# Bacillus subtilis dctA – C4-dicarboxylate transport protein

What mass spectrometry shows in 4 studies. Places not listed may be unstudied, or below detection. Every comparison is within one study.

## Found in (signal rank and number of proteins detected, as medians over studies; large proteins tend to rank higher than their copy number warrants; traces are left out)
- cultured cells — rank 870 of 1800 (3 studies, 680 to 940)

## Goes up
- Bacillus subtilis PY79 cells with clean deletion of rsbRA-rsbS and all other stressosome components | 3% ethanol (60 min) vs untreated, in stressosome deletion strain | 1.5x (n=3)
- Bacillus subtilis cultures grown in LB medium at 37 °C | 60 min at 54 °C vs before heat shock, wild type | 3.6x (n=3)
- Bacillus subtilis 168 cells grown in LB | transition phase vs late exponential phase, (p)ppGpp0 ymcA double mutant | 2.4x (n=4)

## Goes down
- Bacillus subtilis PY79 cells with stop codons in rsbRA and rsbS and deletion of other stressosome components | 3% ethanol (60 min) vs untreated, in rsbRA/rsbS stop-codon strain | 1.9x (n=3)
- Bacillus subtilis PY79 cells with clean deletion of rsbRA-rsbS and all other stressosome components vs Bacillus subtilis PY79 wild-type cells | stressosome component deletion vs wild type, untreated | 2.5x (n=3)
- Bacillus subtilis cultures grown in LB medium at 37 °C | ymcA deletion vs wild type, 60 min after shift to 54 °C | 4.2x (n=3)
- Bacillus subtilis 168 cells grown in LB | transition phase vs late exponential phase, (p)ppGpp0 mutant | 1.5x (n=4)
- Bacillus subtilis 168 cells grown in LB | ymcA deletion vs (p)ppGpp0 parent, late exponential phase | 4.9x (n=4)